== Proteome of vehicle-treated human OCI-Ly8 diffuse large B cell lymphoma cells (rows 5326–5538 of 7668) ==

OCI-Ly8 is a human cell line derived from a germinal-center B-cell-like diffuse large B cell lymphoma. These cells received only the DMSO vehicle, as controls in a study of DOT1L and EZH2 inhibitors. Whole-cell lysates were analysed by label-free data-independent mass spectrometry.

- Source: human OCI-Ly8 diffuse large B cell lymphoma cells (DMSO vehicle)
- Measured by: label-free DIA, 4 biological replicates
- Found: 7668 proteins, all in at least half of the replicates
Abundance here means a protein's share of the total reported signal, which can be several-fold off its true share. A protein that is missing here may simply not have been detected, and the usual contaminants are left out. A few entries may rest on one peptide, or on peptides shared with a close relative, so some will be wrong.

JUND/JUNB/JUN [P17535]: 6.1 ppm; POC1A [Q8NBT0]: 6.1 ppm; LZTFL1 [Q9NQ48]: 6 ppm; LIPT2 [A6NK58]: 6 ppm; NUBPL [Q8TB37]: 6 ppm; RAB33B [Q9H082]: 6 ppm; PIGG [Q5H8A4]: 6 ppm; RNF167 [Q9H6Y7]: 6 ppm; NFATC1 [O95644]: 6 ppm; MBD1 [Q9UIS9]: 6 ppm; ITGB1BP1 [O14713]: 6 ppm; CKS2 [P33552]: 6 ppm; MIS18A [Q9NYP9]: 6 ppm; NEU1 [Q99519]: 6 ppm; MYO19 [Q96H55]: 6 ppm; AFG2B [Q9BVQ7]: 6 ppm; KAT6A/KAT6B [Q92794]: 6 ppm; FYN [P06241]: 6 ppm.
UBR2 [Q8IWV8]: 6 ppm; VIPAS39 [Q9H9C1]: 6 ppm; RBM23 [Q86U06]: 6 ppm; OSBPL1A [Q9BXW6]: 6 ppm; RAB3C [Q96E17]: 6 ppm; TRPT1 [Q86TN4]: 6 ppm; SLC66A2 [Q8N2U9]: 6 ppm; MLLT11 [Q13015]: 6 ppm; SSBP2/SSBP3/SSBP4 [P81877]: 6 ppm; TAB2 [Q9NYJ8]: 6 ppm; MEAK7 [Q6P9B6]: 5.9 ppm; CCDC85B [Q15834]: 5.9 ppm; OIP5 [O43482]: 5.9 ppm; SAP30L [Q9HAJ7]: 5.9 ppm; YPEL5 [P62699]: 5.9 ppm; WDFY1 [Q8IWB7]: 5.9 ppm; CBR4 [Q8N4T8]: 5.9 ppm; PLSCR1 [O15162]: 5.9 ppm.
ORMDL1/ORMDL3 [Q9P0S3]: 5.9 ppm; BBX [Q8WY36]: 5.9 ppm; PACC1 [Q9H813]: 5.9 ppm; MEF2C [Q06413]: 5.9 ppm; PECAM1 [P16284]: 5.9 ppm; DHX32 [Q7L7V1]: 5.9 ppm; ANTKMT [Q9BQD7]: 5.9 ppm; CCDC127 [Q96BQ5]: 5.9 ppm; LIMK1/LIMK2 [P53667]: 5.8 ppm; COQ8A [Q8NI60]: 5.8 ppm; PLCL2 [Q9UPR0]: 5.8 ppm; NTPCR [Q9BSD7]: 5.8 ppm; STX18 [Q9P2W9]: 5.8 ppm; ISCA2 [Q86U28]: 5.8 ppm; CLK2 [P49760]: 5.8 ppm; PSEN1/PSEN2 [P49768]: 5.8 ppm; RAD9A [Q99638]: 5.8 ppm; TNIP2 [Q8NFZ5]: 5.8 ppm.
PMS1 [P54277]: 5.8 ppm; DENND4A [Q7Z401]: 5.8 ppm; PRELID1 [Q9Y255]: 5.8 ppm; RNF185 [Q96GF1]: 5.8 ppm; COMMD4 [Q9H0A8]: 5.8 ppm; S100A10 [P60903]: 5.8 ppm; KIF1B/KIF1C/KIF1A [O60333]: 5.8 ppm; SMG5 [Q9UPR3]: 5.8 ppm; MTMR14 [Q8NCE2]: 5.8 ppm; IRAK1 [P51617]: 5.8 ppm; YIF1A [O95070]: 5.8 ppm; GTF3C6 [Q969F1]: 5.8 ppm; FAM234B [A2RU67]: 5.8 ppm; RLF [Q13129]: 5.8 ppm; VMA21 [Q3ZAQ7]: 5.8 ppm; PPTC7 [Q8NI37]: 5.8 ppm; CCNL1 [Q9UK58]: 5.8 ppm; FUCA1 [P04066]: 5.7 ppm.
NAXD [Q8IW45]: 5.7 ppm; NABP2 [Q9BQ15]: 5.7 ppm; EIF2AK3 [Q9NZJ5]: 5.7 ppm; FOXJ3 [Q9UPW0]: 5.7 ppm; HDDC3 [Q8N4P3]: 5.7 ppm; LDAF1 [Q96B96]: 5.7 ppm; GRPEL2 [Q8TAA5]: 5.7 ppm; KMT2C [Q8NEZ4]: 5.7 ppm; TOP3B [O95985]: 5.7 ppm; POLR3F [Q9H1D9]: 5.7 ppm; ACTMAP [Q5BKX5]: 5.7 ppm; CRTC1 [Q6UUV9]: 5.7 ppm; RRN3 [Q9NYV6]: 5.7 ppm; AMDHD2 [Q9Y303]: 5.7 ppm; SUV39H1 [O43463]: 5.7 ppm; EXOG [Q9Y2C4]: 5.7 ppm; BCL2L12 [Q9HB09]: 5.7 ppm; RELL1 [Q8IUW5]: 5.7 ppm.
GAA [P10253]: 5.7 ppm; PRUNE1 [Q86TP1]: 5.7 ppm; NHLRC3 [Q5JS37]: 5.6 ppm; ZNF691 [Q5VV52]: 5.6 ppm; RABL2A/RABL2B [Q9UBK7]: 5.6 ppm; KRTCAP2 [Q8N6L1]: 5.6 ppm; MGST3 [O14880]: 5.6 ppm; MPLKIP [Q8TAP9]: 5.6 ppm; MAN1A2 [O60476]: 5.6 ppm; ACBD5 [Q5T8D3]: 5.6 ppm; CPSF4 [O95639]: 5.6 ppm; CAMKK2 [Q96RR4]: 5.6 ppm; ANK2 [Q01484]: 5.6 ppm; YIPF5 [Q969M3]: 5.6 ppm; PANX1 [Q96RD7]: 5.6 ppm; NT5DC3 [Q86UY8]: 5.6 ppm; ZNF579 [Q8NAF0]: 5.6 ppm; MEX3D/MEX3C/MEX3A/… [Q86XN8]: 5.6 ppm.
DNAJC15 [Q9Y5T4]: 5.6 ppm; NKAP/NKAPL [Q8N5F7]: 5.6 ppm; ITPRIP [Q8IWB1]: 5.6 ppm; NBR1 [Q14596]: 5.6 ppm; STAT2 [P52630]: 5.6 ppm; INO80B [Q9C086]: 5.5 ppm; EFR3A [Q14156]: 5.5 ppm; SMAD3 [P84022]: 5.5 ppm; CD151 [P48509]: 5.5 ppm; ZNF292 [O60281]: 5.5 ppm; PHF2 [O75151]: 5.5 ppm; DGKH [Q86XP1]: 5.5 ppm; TCAF1 [Q9Y4C2]: 5.5 ppm; NPAT [Q14207]: 5.5 ppm; TRMT61B [Q9BVS5]: 5.5 ppm; NUDT4 [Q9NZJ9]: 5.5 ppm; WDR7 [Q9Y4E6]: 5.5 ppm; UBE2F [Q969M7]: 5.5 ppm.
SLC5A6 [Q9Y289]: 5.5 ppm; KANSL2 [Q9H9L4]: 5.5 ppm; RSRC2 [Q7L4I2]: 5.5 ppm; GABPB1 [Q06547]: 5.5 ppm; VHL [P40337]: 5.5 ppm; NAT1 [P18440]: 5.4 ppm; WRAP53 [Q9BUR4]: 5.4 ppm; ZNF655 [Q8N720]: 5.4 ppm; ARHGAP19 [Q14CB8]: 5.4 ppm; RFXAP [O00287]: 5.4 ppm; PHF20L1 [A8MW92]: 5.4 ppm; DTX2 [Q86UW9]: 5.4 ppm; ATAD5 [Q96QE3]: 5.4 ppm; YY2 [O15391]: 5.4 ppm; DDAH2 [O95865]: 5.4 ppm; UBXN6 [Q9BZV1]: 5.4 ppm; KLHL11 [Q9NVR0]: 5.4 ppm; RBM15B [Q8NDT2]: 5.4 ppm.
UBN2 [Q6ZU65]: 5.4 ppm; RFX5 [P48382]: 5.4 ppm; DIPK2A [Q8NDZ4]: 5.4 ppm; PTRH1 [Q86Y79]: 5.4 ppm; PRKCA [P17252]: 5.4 ppm; SLAMF6 [Q96DU3]: 5.4 ppm; CTIF [O43310]: 5.4 ppm; BNIP2 [Q12982]: 5.4 ppm; FTSJ1 [Q9UET6]: 5.4 ppm; TMX4 [Q9H1E5]: 5.3 ppm; ZNF577 [Q9BSK1]: 5.3 ppm; MBP [P02686]: 5.3 ppm; UGT8 [Q16880]: 5.3 ppm; MYL6B [P14649]: 5.3 ppm; C1orf122 [Q6ZSJ8]: 5.3 ppm; TMEM135 [Q86UB9]: 5.3 ppm; COP1 [Q8NHY2]: 5.3 ppm; GHDC [Q8N2G8]: 5.3 ppm.
MCTP2 [Q6DN12]: 5.3 ppm; BRD9 [Q9H8M2]: 5.3 ppm; RSRC1 [Q96IZ7]: 5.3 ppm; NARF [Q9UHQ1]: 5.3 ppm; STXBP4 [Q6ZWJ1]: 5.3 ppm; LONP2 [Q86WA8]: 5.3 ppm; ATRN [O75882]: 5.3 ppm; TRAF3 [Q13114]: 5.3 ppm; EXOC6B [Q9Y2D4]: 5.3 ppm; POLR1H [Q9P1U0]: 5.3 ppm; ATG4C [Q96DT6]: 5.3 ppm; ZDHHC5 [Q9C0B5]: 5.3 ppm; CBX8 [Q9HC52]: 5.3 ppm; PRR12 [Q9ULL5]: 5.3 ppm; FBRS [Q9HAH7]: 5.3 ppm; DICER1 [Q9UPY3]: 5.3 ppm; PTRHD1 [Q6GMV3]: 5.3 ppm; TRIO [O75962]: 5.3 ppm.
C2CD2L [O14523]: 5.2 ppm; CD58 [P19256]: 5.2 ppm; RHBDD2 [Q6NTF9]: 5.2 ppm; MTMR4 [Q9NYA4]: 5.2 ppm; WDR44 [Q5JSH3]: 5.2 ppm; FBXO21 [O94952]: 5.2 ppm; UBE2B [P63146]: 5.2 ppm; LENG8 [Q96PV6]: 5.2 ppm; DDX11/DDX11L8 [Q96FC9]: 5.2 ppm; CTSB [P07858]: 5.2 ppm; SIRT1 [Q96EB6]: 5.2 ppm; PCBD2 [Q9H0N5]: 5.2 ppm; NBEAL2 [Q6ZNJ1]: 5.2 ppm; MPV17 [P39210]: 5.2 ppm; CENPU [Q71F23]: 5.2 ppm; FAM83D [Q9H4H8]: 5.2 ppm; KIF14 [Q15058]: 5.2 ppm; HOMER1/HOMER2 [Q86YM7]: 5.2 ppm.
SPHK2 [Q9NRA0]: 5.2 ppm; STXBP1 [P61764]: 5.2 ppm; SIDT2 [Q8NBJ9]: 5.2 ppm; ISG20L2 [Q9H9L3]: 5.2 ppm; PPP1R3D [O95685]: 5.1 ppm; CCDC32 [Q9BV29]: 5.1 ppm; OXSM [Q9NWU1]: 5.1 ppm; ATP9B [O43861]: 5.1 ppm; DOT1L [Q8TEK3]: 5.1 ppm; NDUFAB1 [O14561]: 5.1 ppm; STIM2 [Q9P246]: 5.1 ppm; TEC [P42680]: 5.1 ppm; RECQL5 [O94762]: 5.1 ppm; EMC6 [Q9BV81]: 5.1 ppm; TARBP1 [Q13395]: 5.1 ppm.